# Bortezomib effect on the proteome of proliferating human IMR90 lung fibroblasts (1 to 238 of 477)

Early-passage, dividing human IMR90 lung fibroblasts were treated for 4 hours with 8 µM bortezomib and compared with untreated cells. Bortezomib inhibits the catalytic activity of the 26S proteasome. Ubiquitin-tagged proteins that would normally be degraded therefore accumulate within hours, and stress-response pathways are switched on.

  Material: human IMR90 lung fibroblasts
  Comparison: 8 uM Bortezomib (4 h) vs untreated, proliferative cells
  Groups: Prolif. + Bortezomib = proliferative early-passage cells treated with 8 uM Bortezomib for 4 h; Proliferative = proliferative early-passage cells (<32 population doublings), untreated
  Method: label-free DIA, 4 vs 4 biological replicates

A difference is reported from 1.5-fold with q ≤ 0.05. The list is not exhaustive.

Of 8864 proteins compared, 459 were higher and 18 lower in “Prolif. + Bortezomib” than in “Proliferative”.

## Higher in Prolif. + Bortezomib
gene,accession,factor,same direction in
RGS4,P49798,23x,4/4
IER2,Q9BTL4,18x,4/4
MIDN,Q504T8,15x,4/4
KLF2,Q9Y5W3,9.8x,4/4
DUSP1,P28562,9.8x,4/4
ID2,Q02363,8.5x,4/4
NFE2L2,Q16236,8.5x,4/4
IER5,Q5VY09,8.4x,4/4
EID1,Q9Y6B2,8.4x,4/4
ID3,Q02535,8.2x,4/4
ID1,P41134,7.4x,4/4
KLF10,Q13118,7.3x,4/4
CREB3,O43889,6.2x,4/4
SGK1,O00141,5.6x,4/4
TCEAL9,Q9UHQ7,5.5x,4/4
EGR1,P18146,5.3x,4/4
MYC,P01106,5.3x,4/4
SCAND1,P57086,5.1x,4/4
PINK1,Q9BXM7,5x,4/4
MDM2,Q00987,5x,4/4
IP6K2,Q9UHH9,4.9x,4/4
HAPSTR1,Q14CZ0,4.7x,4/4
BEX3,Q00994,4.5x,4/4
AKIRIN2,Q53H80,4.4x,4/4
OSER1,Q9NX31,4.4x,4/4
FOXL1,Q12952,4.2x,4/4
TAF13,Q15543,4.2x,4/4
FAM199X,Q6PEV8,4.1x,4/4
CREB3L2,Q70SY1,4x,4/4
RNF187,Q5TA31,4x,4/4
ZSWIM6,Q9HCJ5,4x,4/4
CDKN1A,P38936,3.9x,4/4
AZIN1,O14977,3.8x,4/4
TP53,P04637,3.7x,4/4
MCL1,Q07820,3.7x,4/4
ETS2,P15036,3.7x,4/4
SNURF,Q9Y675,3.6x,4/4
ABHD2,P08910,3.6x,4/4
AURKAIP1,Q9NWT8,3.6x,4/4
CCND1,P24385,3.6x,4/4
HMGCR,P04035,3.6x,4/4
G2E3,Q7L622,3.5x,4/4
CDC6,Q99741,3.5x,4/4
WSB1,Q9Y6I7,3.5x,4/4
FGF5,P12034,3.5x,4/4
MARCHF7,Q9H992,3.4x,4/4
TRNP1,Q6NT89,3.4x,4/4
PTTG1,O95997,3.4x,4/4
CLIP3,Q96DZ5,3.3x,4/4
PTOV1,Q86YD1,3.2x,4/4
ENC1,O14682,3.2x,4/4
NFE2L1,Q14494,3.2x,4/4
RCAN1,P53805,3.2x,4/4
MAGED4,Q96JG8,3.2x,4/4
SKIL,P12757,3.2x,4/4
PPP1R15B,Q5SWA1,3.1x,4/4
BRF2,Q9HAW0,3.1x,4/4
ELF4,Q99607,3x,3/3
PTGS2,P35354,3x,4/4
HERPUD1,Q15011,3x,4/4
TPGS2,Q68CL5,2.9x,4/4
POMP,Q9Y244,2.9x,4/4
KLF6,Q99612,2.9x,4/4
BTG3,Q14201,2.9x,4/4
NRIP3,Q9NQ35,2.9x,4/4
SOX11,P35716,2.9x,4/4
HSF2,Q03933,2.8x,4/4
BTG1,P62324,2.8x,4/4
CBX6,O95503,2.8x,4/4
CITED2,Q99967,2.8x,4/4
UHMK1,Q8TAS1,2.8x,4/4
ZNHIT1,O43257,2.8x,4/4
NQO1,P15559,2.8x,4/4
OSGIN1,Q9UJX0,2.7x,4/4
ZFP36L1,Q07352,2.7x,4/4
ZMAT5,Q9UDW3,2.7x,4/4
ZFAND5,O76080,2.7x,4/4
CDT1,Q9H211,2.7x,4/4
CDCA4,Q9BXL8,2.6x,4/4
TWIST2,Q8WVJ9,2.6x,4/4
DOK5,Q9P104,2.6x,4/4
MLX,Q9UH92,2.6x,4/4
AMOTL2,Q9Y2J4,2.6x,4/4
CCNG1,P51959,2.6x,4/4
INSIG1,O15503,2.6x,4/4
MORF4L2,Q15014,2.6x,4/4
BAHD1,Q8TBE0,2.6x,4/4
JUNB,P17275,2.5x,4/4
TRPC4AP,Q8TEL6,2.5x,4/4
BCL6,P41182,2.5x,4/4
SLX1A,Q9BQ83,2.5x,3/3
E2F7,Q96AV8,2.5x,4/4
TNKS2,Q9H2K2,2.5x,4/4
NKX3-1,Q99801,2.5x,4/4
AKIP1,Q9NQ31,2.5x,4/4
ZXDC,Q2QGD7,2.4x,4/4
MRFAP1,Q9Y605,2.4x,4/4
MORC4,Q8TE76,2.4x,4/4
ZNF93,P35789,2.4x,4/4
ZNF791,Q3KP31,2.4x,4/4
STMN3,Q9NZ72,2.4x,4/4
C1orf216,Q8TAB5,2.4x,4/4
PPM1D,O15297,2.4x,4/4
AEN,Q8WTP8,2.4x,4/4
SNAPC2,Q13487,2.4x,4/4
CEP85L,Q5SZL2,2.4x,2/2
PLK2,Q9NYY3,2.3x,4/4
FAAP20,Q6NZ36,2.3x,4/4
PPP1R3C,Q9UQK1,2.3x,4/4
NUAK2,Q9H093,2.3x,4/4
CSTPP1,Q9H6J7,2.3x,4/4
EID2,Q8N6I1,2.3x,4/4
SOCS5,O75159,2.3x,4/4
RTL8A,Q9BWD3,2.3x,4/4
ZBTB46,Q86UZ6,2.3x,4/4
SNAI2,O43623,2.3x,4/4
RBM23,Q86U06,2.3x,4/4
TOB2,Q14106,2.2x,4/4
CREB3L1,Q96BA8,2.2x,4/4
TAF1B,Q53T94,2.2x,4/4
NET1,Q7Z628,2.2x,4/4
CDC20,Q12834,2.2x,4/4
SNAPC3,Q92966,2.2x,4/4
ELL2,O00472,2.2x,4/4
BFAR,Q9NZS9,2.2x,4/4
DNALI1,O14645,2.2x,4/4
ETS1,P14921,2.2x,4/4
CCNF,P41002,2.2x,4/4
NDN,Q99608,2.2x,4/4
MORF4L1,Q9UBU8,2.1x,4/4
RASSF1,Q9NS23,2.1x,4/4
CCNB1,P14635,2.1x,4/4
BNIP3,Q12983,2.1x,4/4
CBY1,Q9Y3M2,2.1x,4/4
EIF2AK1,Q9BQI3,2.1x,4/4
TPGS1,Q6ZTW0,2.1x,4/4
RLIM,Q9NVW2,2.1x,4/4
POLH,Q9Y253,2.1x,4/4
VGLL4,Q14135,2.1x,4/4
RNF6,Q9Y252,2.1x,4/4
IL32,P24001,2.1x,4/4
TTLL7,Q6ZT98,2.1x,4/4
NAV2,Q8IVL1,2.1x,4/4
ZFAND3,Q9H8U3,2.1x,4/4
MAGED1,Q9Y5V3,2.1x,4/4
PPDPF,Q9H3Y8,2.1x,4/4
ARHGAP19,Q14CB8,2.1x,4/4
MMADHC,Q9H3L0,2.1x,4/4
NUSAP1,Q9BXS6,2.1x,4/4
LRR1,Q96L50,2x,4/4
RIN2,Q8WYP3,2x,4/4
MIIP,Q5JXC2,2x,4/4
PAGR1,Q9BTK6,2x,4/4
ASXL1,Q8IXJ9,2x,4/4
ETV3,P41162,2x,4/4
SREBF1,P36956,2x,4/4
ALAS1,P13196,2x,4/4
DEDD,O75618,2x,4/4
CCND3,P30281,2x,4/4
S100PBP,Q96BU1,2x,4/4
LIF,P15018,2x,4/4
CDC25B,P30305,2x,4/4
LONP2,Q86WA8,2x,4/4
BLZF1,Q9H2G9,2x,4/4
ZNF580,Q9UK33,2x,4/4
SGO2,Q562F6,2x,4/4
TAF7,Q15545,2x,4/4
CCNI,Q14094,2x,4/4
TSPYL1,Q9H0U9,2x,4/4
AJUBA,Q96IF1,2x,4/4
ZBTB1,Q9Y2K1,2x,4/4
POLD4,Q9HCU8,2x,4/4

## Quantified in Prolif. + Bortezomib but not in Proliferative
gene name,accession,replicates detected
HIF1A,Q16665,4/4
ZFAND2A,Q8N6M9,4/4
IER5L,Q5T953,4/4
IER3,P46695,4/4
DDIT4,Q9NX09,4/4
SKAP2,O75563,4/4
GDF15,Q99988,4/4
PLK3,Q9H4B4,4/4
NFE2L3,Q9Y4A8,4/4
OAZ1,P54368,4/4
PNRC1,Q12796,4/4
CHAC1,Q9BUX1,4/4
MAGEF1,Q9HAY2,4/4
ATF4,P18848,4/4
XBP1,P17861,4/4
ITGB3BP,Q13352,4/4
LDOC1,O95751,4/4
CENPW,Q5EE01,4/4
PIM1,P11309,4/4
DUSP5,Q16690,4/4
NR4A1,P22736,4/4
TIPARP,Q7Z3E1,4/4
IL11,P20809,4/4
ARL4D,P49703,4/4
PPP1R15A,O75807,4/4
DUSP2,Q05923,4/4
LRRC58,Q96CX6,4/4
TRIB1,Q96RU8,4/4
CIB1,Q99828,4/4
ETV5,P41161,4/4
RBM18,Q96H35,4/4
SERTAD1,Q9UHV2,4/4
RASD1,Q9Y272,4/4
TRIB3,Q96RU7,4/4
HBP1,O60381,4/4
SPRTN,Q9H040,4/4
CLCF1,Q9UBD9,4/4
TRIM35,Q9UPQ4,4/4
ANKRD1,Q15327,4/4
KCTD11,Q693B1,4/4
KLF7,O75840,4/4
STYXL1,Q9Y6J8,4/4
ARL4A,P40617,4/4
SERTAD3,Q9UJW9,4/4
HLX,Q14774,4/4
RGS2,P41220,4/4
AZGP1,P25311,4/4
EYA2,O00167,4/4

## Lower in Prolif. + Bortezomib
gene name,accession,factor,same direction in
COL1A1,P02452,2.9x,4/4
COL1A2,P08123,2.6x,4/4
COL3A1,P02461,1.9x,4/4
ADAMTS1,Q9UHI8,1.9x,4/4
CSDC2,Q9Y534,1.9x,4/4
SPTBN2,O15020,1.8x,2/2
GAS6,Q14393,1.8x,4/4
PCOLCE,Q15113,1.7x,4/4
FST,P19883,1.6x,4/4
RYK,P34925,1.6x,3/3
SLIT2,O94813,1.6x,4/4
COL6A1,P12109,1.6x,4/4
AGRN,O00468,1.6x,4/4
SDC4,P31431,1.5x,4/4
NPDC1,Q9NQX5,1.5x,4/4
GREM1,O60565,1.5x,4/4
COL5A1,P20908,1.5x,4/4
RGN,Q15493,1.5x,4/4

The rising proteins are mostly short-lived regulators known to be turned over rapidly by the proteasome, including MYC, MDM2, NRF2 (NFE2L2), HIF1A and immediate-early factors (IER2, IER3, EGR1, DUSP1, ID1–3). Others signal proteotoxic and integrated stress, such as ZFAND2A, DDIT4, CHAC1 and GDF15. The modest decreases affect secreted matrix proteins, mainly collagens I and III, consistent with disturbed secretion during acute stress. The four replicates per group are cultures split from a single frozen aliquot of one growth curve, so they are not independent cultures.